**Tc00.1047053503975.50 Uncharacterized protein in Trypanosoma cruzi**

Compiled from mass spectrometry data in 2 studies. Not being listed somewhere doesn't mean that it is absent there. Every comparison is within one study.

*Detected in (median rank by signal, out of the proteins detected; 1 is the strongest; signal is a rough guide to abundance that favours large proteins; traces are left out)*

- cultured cells	rank 790 of 1900 (1 study)
- epimastigotes	rank 1600 of 7500 (1 study)
- trypomastigotes	rank 2300 of 3400 (1 study)